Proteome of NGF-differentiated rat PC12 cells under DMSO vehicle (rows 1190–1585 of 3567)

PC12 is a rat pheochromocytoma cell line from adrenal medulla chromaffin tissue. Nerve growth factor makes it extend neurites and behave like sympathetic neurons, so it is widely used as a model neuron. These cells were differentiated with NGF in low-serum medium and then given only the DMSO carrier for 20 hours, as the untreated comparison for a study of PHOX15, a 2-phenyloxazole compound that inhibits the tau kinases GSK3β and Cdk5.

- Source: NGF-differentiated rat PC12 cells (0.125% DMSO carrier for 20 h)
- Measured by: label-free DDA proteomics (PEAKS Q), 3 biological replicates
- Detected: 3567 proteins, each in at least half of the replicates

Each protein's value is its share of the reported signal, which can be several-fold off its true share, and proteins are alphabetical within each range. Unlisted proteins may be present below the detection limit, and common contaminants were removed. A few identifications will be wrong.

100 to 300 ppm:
Abce1 (ATP-binding cassette subfamily E member 1); Abhd6 (Monoacylglycerol lipase ABHD6); Abi1 (Abl interactor 1); Abracl (ABRA C-terminal-like protein); Acads (Short-chain specific acyl-CoA dehydrogenase, mitochondrial); Acbd3 (Golgi resident protein GCP60); Aco1 (Cytoplasmic aconitate hydratase); Acsl3 (Fatty acid CoA ligase Acsl3); Add3 (Gamma-adducin); Agfg1 (Arf-GAP domain and FG repeat-containing protein 1); Ak2 (Adenylate kinase 2, mitochondrial); Akap8 (A-kinase anchor protein 8); Ampd2 (AMP deaminase 2); Ano6 (Anoctamin); Anxa11 (Annexin); Ap1b1 (AP-1 complex subunit beta-1); Ap2a2 (AP-2 complex subunit alpha-2); Arf2 (ADP-ribosylation factor 2); Arf5 (ADP-ribosylation factor 5); Arfip1 (Arfaptin-1); Arhgef1 (Rho guanine nucleotide exchange factor 1); Arpc5l (Actin-related protein 2/3 complex subunit 5-like protein); Asphd1 (Aspartate beta-hydroxylase domain-containing 1); Asrgl1 (Isoaspartyl peptidase/L-asparaginase); Atl3 (Atlastin-3); Atp5f1e (ATP synthase F(1) complex subunit epsilon, mitochondrial); Atp5if1 (ATPase inhibitor, mitochondrial); Atp6v1f (V-type proton ATPase subunit F); Atp6v1g1 (V-type proton ATPase subunit G); Atp6v1h (V-type proton ATPase subunit H).
Atxn2l (Ataxin 2-like); Bcam (Basal cell adhesion molecule); Bckdha (2-oxoisovalerate dehydrogenase subunit alpha); Bckdhb (2-oxoisovalerate dehydrogenase subunit beta, mitochondrial); Bclaf1 (Mitochondrial fission regulator 2); Bzw1 (eIF5-mimic protein 2); Card9 (Caspase recruitment domain-containing protein 9); Cbx1 (Chromobox 1); Cbx5 (Cbx5 protein); Ccdc43 (Coiled-coil domain-containing protein 43); Chga (Chromogranin-A); Clasp1 (Cytoplasmic linker-associated protein 1); Clptm1 (CLPTM1 regulator of GABA type A receptor forward-trafficking); Clu (Clusterin); Cnpy3 (Canopy FGF-signaling regulator 3); Commd9 (COMM domain containing 9, isoform CRA_a); Cops2 (COP9 signalosome complex subunit 2); Cops3 (COP9 signalosome complex subunit 3); Cops6 (COP9 signalosome complex subunit 6); Cops7a (COP9 signalosome subunit 7A); Cox17 (Cytochrome C oxidase assembly protein COX17); Cpe (Carboxypeptidase E); Cpox (Oxygen-dependent coproporphyrinogen-III oxidase, mitochondrial); Cpsf6 (Cleavage and polyadenylation specificity factor subunit 6); Csde1 (Cold shock domain-containing protein E1); Ctbp1 (C-terminal-binding protein 1); Ctps2 (CTP synthase 2); Ctsf (Cathepsin F); Ctsl (Procathepsin L); Dad1 (Dolichyl-diphosphooligosaccharide--protein glycosyltransferase subunit DAD1).
Ddx21 (Nucleolar RNA helicase 2); Decr1 (2,4-dienoyl-CoA reductase [(3E)-enoyl-CoA-producing], mitochondrial); Dhrs1 (Dehydrogenase/reductase (SDR family) member 1); Dnajc3 (DnaJ homolog subfamily C member 3); Dnm1 (Dynamin-1); Drg2 (Developmentally-regulated GTP-binding protein 2); Dtd1 (D-aminoacyl-tRNA deacylase); Dynlt1 (Dynein light chain Tctex-type 1); Echdc1 (Ethylmalonyl-CoA decarboxylase); Eci2 (Enoyl-CoA delta isomerase 2); Eef1e1 (Eukaryotic translation elongation factor 1 epsilon 1); Ehd1 (EH domain-containing protein 1); Ehd4 (EH-domain-containing 4); Eif1a (Eukaryotic translation initiation factor 1A); Eif1ax (Eukaryotic translation initiation factor 4C); Eif2a (Eukaryotic translation initiation factor 2A); Eif2ak2 (Interferon-induced, double-stranded RNA-activated protein kinase); Eif4g2 (Eukaryotic translation initiation factor 4, gamma 2); Eml2 (Echinoderm microtubule-associated protein-like 2); Faf2 (FAS-associated factor 2); Fahd2a (Oxaloacetate tautomerase Fahd2a, mitochondrial); Fam162a (Protein FAM162A); Fam49b (Fam49b protein); Farsa (Phenylalanine--tRNA ligase alpha subunit); Fbl (rRNA 2'-O-methyltransferase fibrillarin); Fdft1 (Squalene synthase); Fkbp8 (Peptidyl-prolyl cis-trans isomerase FKBP8); Fxr2 (FMR1 autosomal homolog 2); G3bp2 (G3BP stress granule assembly factor 2); Gapvd1 (GTPase-activating protein and VPS9 domains 1).
Gbf1 (Golgi brefeldin A-resistant guanine nucleotide exchange factor 1); Gch1 (GTP cyclohydrolase 1); Glrx5 (Glutaredoxin 5); Gmfb (Glia maturation factor beta); Gnpda1 (Glucosamine-6-phosphate isomerase); Gorasp2 (Golgi reassembly-stacking protein 2); Gpd2 (Glycerol-3-phosphate dehydrogenase, mitochondrial); Gps1 (COP9 signalosome complex subunit 1); Gys1 (Glycogen [starch] synthase, muscle); H2afy2 (Core histone macro-H2A); Hcfc1 (Host cell factor 1); Hdac2 (Histone deacetylase 2); Hid1 (HID1 domain-containing); Hist2h3c2 (Histone H3); Hnrnpll (Heterogeneous nuclear ribonucleoprotein L-like); Hspa13 (Heat shock 70 kDa protein 13); Hspa1a (Heat shock 70 kDa protein 1A); Htatip2 (HIV-1 Tat interactive protein 2); Iars2 (Isoleucyl-tRNA synthetase); Impdh1 (Inosine-5'-monophosphate dehydrogenase 1); Kdsr (3-ketodihydrosphingosine reductase); Kif5b (Kinesin-1 heavy chain); Kif5c (Kinesin heavy chain isoform 5C); Klc1 (Kinesin light chain 1); Kpna3 (Importin subunit alpha); Ktn1 (Kinectin 1); Lima1 (LIM domain and actin-binding protein 1); Lmbrd2 (LMBR1 domain-containing 2); Lnpk (Endoplasmic reticulum junction formation protein lunapark); LOC100360940 (Diablo homolog, mitochondrial).
LOC100361143 (60S ribosomal protein L30); LOC100910245 (Ribose-phosphate pyrophosphokinase 2-like); LOC100910481 (MOSC domain-containing protein 2, mitochondrial-like); LOC100912604 (Spermidine synthase); LOC680432 (C-1-tetrahydrofolate synthase, cytoplasmic); Lpl (Lipoprotein lipase); Lsm3 (U6 snRNA-associated Sm-like protein LSm3); Lss (Lanosterol synthase); Lta4h (Leukotriene A-4 hydrolase); Lxn (Latexin); M6pr (Cation-dependent mannose-6-phosphate receptor); Mat2a (S-adenosylmethionine synthase isoform type-2); Mcam (Cell surface glycoprotein MUC18); Mcm6 (DNA helicase); Mcm7 (DNA replication licensing factor MCM7); Mcts1 (Malignant T-cell-amplified sequence 1); Mest (Mesoderm-specific transcript homolog protein); Metap2 (Methionine aminopeptidase 2); Mettl7a (Methyltransferase like 7A, isoform CRA_b); Mmgt1 (ER membrane protein complex subunit 5); Mpi (Mannose-6-phosphate isomerase); Mthfd1l (Formyltetrahydrofolate synthetase); Mxra7 (Matrix-remodeling-associated 7); Mybbp1a (Myb-binding protein 1A); Myg1 (MYG1 exonuclease); Naa15 (N(alpha)-acetyltransferase 15, NatA auxiliary subunit); Napa (Alpha-soluble NSF attachment protein); Napg (NSF attachment protein gamma); Nasp (Nuclear autoantigenic sperm protein); Nceh1 (Neutral cholesterol ester hydrolase 1).
Ndufa4l2 (NDUFA4, mitochondrial complex-associated-like 2); Ndufa5 (NADH dehydrogenase [ubiquinone] 1 alpha subcomplex subunit 5); Ndufv1 (NADH dehydrogenase [ubiquinone] flavoprotein 1, mitochondrial); Nedd8 (Ubiquitin-like protein NEDD8); Nln (Neurolysin, mitochondrial); Nomo1 (Nodal modulator 1); Nop56 (NOP56 ribonucleoprotein); Nop58 (Nucleolar protein 58); Nploc4 (Nuclear protein localization protein 4 homolog); Nsdhl (Sterol-4-alpha-carboxylate 3-dehydrogenase, decarboxylating); Nt5c3b (7-methylguanosine phosphate-specific 5'-nucleotidase); Nudt10 (Nudix hydrolase 11); Nup93 (Nuclear pore complex protein Nup93); Ogfr (Opioid growth factor receptor); Osbpl8 (Oxysterol-binding protein); P4ha1 (Prolyl 4-hydroxylase subunit alpha-1); Paip1 (Poly(A)-binding protein-interacting protein 1); Pdcd10 (Programmed cell death protein 10); Pdcd4 (Programmed cell death protein 4); Pdcd6 (Programmed cell death protein 6); Pfdn1 (Prefoldin 1 (Predicted)); Pgp (Glycerol-3-phosphate phosphatase); Pgrmc2 (Membrane-associated progesterone receptor component 2); Phf5a (PHD finger-like domain-containing protein 5A); Pitpna (Phosphatidylinositol transfer protein alpha isoform); Plbd2 (Putative phospholipase B-like 2); Pls3 (Plastin-3); Pnp (Purine nucleoside phosphorylase); Ppid (Peptidyl-prolyl cis-trans isomerase D); Ppil1 (Peptidyl-prolyl cis-trans isomerase).
Ppme1 (Protein phosphatase methylesterase 1); Ppp1r14b (Protein phosphatase 1 regulatory subunit 14B); Ppp2r2b (Serine/threonine-protein phosphatase 2A 55 kDa regulatory subunit B beta isoform); Ppp6c (Serine/threonine-protein phosphatase 6 catalytic subunit); Prkar1a (cAMP-dependent protein kinase type I-alpha regulatory subunit); Prkcd (Protein kinase C delta type); Prps2 (Ribose-phosphate pyrophosphokinase 2); Psip1 (PC4 and SFRS1-interacting protein); Psmb8 (Proteasome subunit beta type-8); Psme4 (Proteasome activator subunit 4); Pspc1 (Paraspeckle component 1); Psph (Phosphoserine phosphatase); Ptpa (Serine/threonine-protein phosphatase 2A activator); Pura (Transcriptional activator protein Pur-alpha); Pycr2 (Pyrroline-5-carboxylate reductase 2); Rab3d (GTP-binding protein Rab-3D); Rab5a (Ras-related protein Rab-5A); Rbm25l1 (RNA-binding motif protein 25-like 1); Rbm8a (RNA-binding protein 8A); Rdh11 (NADP-retinol dehydrogenase); Rdx (Radixin); RGD1311703 (Small acidic protein); RGD1311744 (Similar to RIKEN cDNA 5830475I06); RGD1359290 (60S ribosomal protein L17); RGD1560795 (Sepiapterin reductase); RGD1564855 (RuvB-like helicase); Rheb (GTP-binding protein Rheb); Rnf14 (RBR-type E3 ubiquitin transferase); Rnmt (mRNA cap guanine-N(7) methyltransferase); Rnps1 (RNA-binding protein with serine-rich domain 1).
Rpa1 (Replication protein A subunit); Rpa2 (Replication protein A 32 kDa subunit); Rpl36a (Large ribosomal subunit protein eL42); Rps12 (Small ribosomal subunit protein eS12); Rwdd1 (RWD domain-containing protein 1); Sae1 (SUMO-activating enzyme subunit 1); Sdf2l1 (Stromal cell-derived factor 2-like 1); Sdhb (Succinate dehydrogenase [ubiquinone] iron-sulfur subunit, mitochondrial); Sec61b (Protein transport protein Sec61 subunit beta); Sf1 (Splicing factor 1); Sf3a3 (Splicing factor 3a, subunit 3); Sgpl1 (Sphingosine-1-phosphate lyase 1); Sgta (Small glutamine-rich tetratricopeptide repeat-containing protein alpha); Sh3bgrl (SH3 domain-binding glutamic acid-rich-like protein); Sh3glb1 (Endophilin-B1); Skic8 (Superkiller complex protein 8); Slc16a1 (Monocarboxylate transporter 1); Slc1a5 (Neutral amino acid transporter B(0)); Slc25a10 (Mitochondrial dicarboxylate carrier); Slc2a3 (Solute carrier family 2, facilitated glucose transporter member 3); Smarca5 (SWI/SNF related, matrix associated, actin dependent regulator of chromatin, subfamily a, member 5 (Predicted), isoform CRA_a); Smarcc1 (SWI/SNF-related, matrix-associated, actin-dependent regulator of chromatin, subfamily c, member 1); Smarcc2 (SWI/SNF-related, matrix-associated, actin-dependent regulator of chromatin, subfamily c, member 2); Smurf1 (E3 ubiquitin-protein ligase); Snrnp70 (U1 small nuclear ribonucleoprotein 70 kDa); Snx1 (Sorting nexin-1); Snx12 (Sorting nexin 12); Snx2 (Sorting nexin-2); Snx27 (Sorting nexin-27); Soga3 (SOGA family member 3).
Spcs2 (Microsomal signal peptidase 25 kDa subunit); Spcs3 (Signal peptidase complex subunit 3); Srp54 (Signal recognition particle subunit SRP54); Srp68 (Signal recognition particle subunit SRP68); Srrm1 (Serine and arginine repetitive matrix 1); Srsf5 (Serine/arginine-rich splicing factor 5); Stt3a (Dolichyl-diphosphooligosaccharide--protein glycotransferase); Stx7 (Syntaxin-7); Syn2 (Synapsin-2); Tap1 (Antigen peptide transporter 1); Tap2 (Antigen peptide transporter 2); Tapbp (TAP-binding protein); Tbc1d15 (TBC1 domain family, member 15); Tbcc (Tubulin-folding cofactor C); Tbcd (Tubulin-specific chaperone D); Tdrkh (RCG51933, isoform CRA_a); Thrap3 (Thyroid hormone receptor-associated protein 3); Timm44 (Mitochondrial import inner membrane translocase subunit TIM44); Tmed9 (Transmembrane emp24 domain-containing protein 9); Tmem120a (Transmembrane protein 120A); Tmem263 (RGD1563325 protein); Tmem33 (Transmembrane protein 33); Tmx2 (Thioredoxin-related transmembrane protein 2); Tnpo3 (Transportin 3); Tollip (Toll-interacting protein); Tom1 (Target of myb1 homolog (Chicken)); Tomm34 (Mitochondrial import receptor subunit TOM34); Tpr (Nucleoprotein TPR); Tra2b (Transformer-2 protein homolog beta); Trim25 (Tripartite motif-containing 25).
Tsfm (Elongation factor Ts, mitochondrial); Tubg1 (Tubulin gamma-1 chain); Tubg2 (Tubulin gamma chain); Txn2 (Thioredoxin, mitochondrial); Txnrd1 (Thioredoxin reductase 1, cytoplasmic); Uba5 (Ubiquitin-like modifier-activating enzyme 5); Uba6 (E1 ubiquitin-activating enzyme); Ubap2 (Ubiquitin-associated protein 2); Ube2i (SUMO-conjugating enzyme UBC9); Ube2v2 (Ubiquitin-conjugating enzyme E2 variant 2); Ubqln1 (Ubiquilin-1); Ubxn1 (UBX domain-containing protein 1); Uggt1 (UDP-glucose:glycoprotein glucosyltransferase 1); Uqcrh (Cytochrome b-c1 complex subunit 6, mitochondrial); Uso1 (General vesicular transport factor p115); Usp47 (Ubiquitin-specific peptidase 47); Usp9x (Ubiquitinyl hydrolase 1); Vasp (Vasodilator-stimulated phosphoprotein); Vbp1 (Prefoldin subunit 3); Wnk1 (Serine/threonine-protein kinase WNK1); Xrcc5 (X-ray repair cross-complementing protein 5); Ykt6 (Synaptobrevin homolog YKT6); Zfp207 (RCG33491, isoform CRA_b).

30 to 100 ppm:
Actn2 (Actinin alpha 2); Afdn (Afadin); Agps (Alkyldihydroxyacetonephosphate synthase, peroxisomal); Ahcyl1 (S-adenosylhomocysteine hydrolase-like protein 1); Alg5 (Dolichyl-phosphate beta-glucosyltransferase); Arl6ip1 (ADP-ribosylation factor-like 6 interacting protein 1); Asah1 (Acid ceramidase); Atox1 (Copper transport protein ATOX1); Bag5 (BAG family molecular chaperone regulator 5); Capza2 (F-actin-capping protein subunit alpha-2); Ccar2 (Cell cycle and apoptosis regulator 2); Ccs (Copper chaperone for superoxide dismutase); Cdipt (CDP-diacylglycerol--inositol 3-phosphatidyltransferase); Celf6 (Bruno-like 6, RNA binding protein (Drosophila) (Predicted)); Chchd3 (Coiled-coil-helix-coiled-coil-helix domain containing 3 (Predicted), isoform CRA_a); Chmp5 (Charged multivesicular body protein 5); Clta (Clathrin light chain A); Cnpy4 (Canopy 4 homolog (Zebrafish)); Cox4i1 (Cytochrome c oxidase subunit 4 isoform 1, mitochondrial); Csnk1a1 (Casein kinase I isoform alpha); Ctnna1 (Catenin (Cadherin associated protein), alpha 1); Cyb5r1 (NADH-cytochrome b5 reductase 1); Dctn1 (Dynactin subunit 1); Ddah2 (Putative hydrolase DDAH2); Dnajc7 (DnaJ heat shock protein family (Hsp40) member C7); Dpy30 (Protein dpy-30 homolog); Ech1 (Delta(3,5)-Delta(2,4)-dienoyl-CoA isomerase, mitochondrial); Edf1 (Endothelial differentiation-related factor 1); Eif2b3 (Translation initiation factor eIF2B subunit gamma).
Emc7 (ER membrane protein complex subunit 7); Ephx1 (Epoxide hydrolase 1); Gmds (GDP-D-mannose dehydratase); Gnaq (Guanine nucleotide-binding protein G(q) subunit alpha); Gnas (Guanine nucleotide-binding protein G(s) subunit alpha isoforms short); Gphn (Gephyrin); Grb2 (Growth factor receptor-bound protein 2); Gtf2f2 (General transcription factor IIF subunit 2); Hdac1 (Histone deacetylase 1); Hnrnpul1 (Heterogeneous nuclear ribonucleoprotein U-like 1); Ist1 (IST1 homolog); Lamtor5 (Late endosomal/lysosomal adaptor and MAPK and MTOR activator 5); Lancl1 (Glutathione S-transferase LANCL1); Lasp1 (LIM and SH3 domain protein 1); LOC100911365 (Parkinson disease 7 domain containing 1 (Predicted), isoform CRA_a); Luc7l2 (LUC7-like 2 (S. cerevisiae)); Map1a (Microtubule-associated protein 1A); Mcm2 (DNA replication licensing factor MCM2); Mlec (Malectin); Mob4 (MOB-like protein phocein); Mpc2 (Mitochondrial pyruvate carrier 2); Mrpl21 (Mitochondrial ribosomal protein L21); Msi2 (Musashi RNA-binding protein 2); Ndufa6 (NADH dehydrogenase [ubiquinone] 1 alpha subcomplex subunit 6); Ndufa8 (Complex I-19kD); Ndufb4 (Complex I-B15); Nherf1 (Na(+)/H(+) exchange regulatory cofactor NHE-RF1); Nipsnap1 (4-nitrophenylphosphatase domain and non-neuronal SNAP25-like protein homolog 1 (C. elegans), isoform CRA_b); Nol3 (Nucleolar protein 3).
Nptn (Neuroplastin); Osbp (Oxysterol-binding protein); Oxsr1 (Non-specific serine/threonine protein kinase); Pabpn1 (Poly(A) binding protein, nuclear 1, isoform CRA_a); Pbdc1 (Polysaccharide biosynthesis domain-containing 1); Phpt1 (14 kDa phosphohistidine phosphatase); Pitpnb (Phosphatidylinositol transfer protein beta isoform); Poglut1 (Protein O-glucosyltransferase 1); Poglut3 (Protein O-glucosyltransferase 3); Prpf40a (Pre-mRNA processing factor 40 homolog A (Yeast) (Predicted)); Prps1 (Ribose-phosphate pyrophosphokinase 1); Psmg1 (Proteasome assembly chaperone 1); Rab18 (Ras-related protein Rab-18); Rab21 (Ras-related protein Rab-21); Rae1 (mRNA export factor); Ralb (Ras-related protein Ral-B); Ranbp2 (RAN-binding protein 2); Rcc2 (Regulator of chromosome condensation 2); Rhog (Ras homolog family member G); Rpa3 (Replication protein A3); Scn3b (Sodium channel regulatory subunit beta-3); Sec23ip (RCG40648, isoform CRA_b); Sec62 (Translocation protein SEC62); Sf3b4 (Splicing factor 3B subunit 4); Sptlc1 (Serine palmitoyltransferase 1); Sqle (Squalene monooxygenase); Stoml2 (Stomatin-like protein 2, mitochondrial); Strn3 (Striatin-3); Stx12 (Syntaxin-12).
Stx1a (Syntaxin-1A); Syt1 (Synaptotagmin-1); Tln2 (Talin 2); Tmco1 (Calcium load-activated calcium channel); Tomm22 (Mitochondrial import receptor subunit TOM22 homolog); Tyms (Thymidylate synthase); Ube2o (Ubiquitin-conjugating enzyme E2O); Ubr1 (E3 ubiquitin-protein ligase); Ufc1 (Ubiquitin-fold modifier-conjugating enzyme 1); Ufm1 (Ubiquitin-fold modifier 1); Urod (Uroporphyrinogen decarboxylase); Usp10 (Ubiquitin carboxyl-terminal hydrolase 10); Usp7 (Ubiquitin carboxyl-terminal hydrolase 7); Vamp8 (Vesicle-associated membrane protein 8); Vps26b (Similar to Vacuolar protein sorting 26 homolog (VPS26 protein homolog), isoform CRA_a); Wdr12 (Ribosome biogenesis protein WDR12).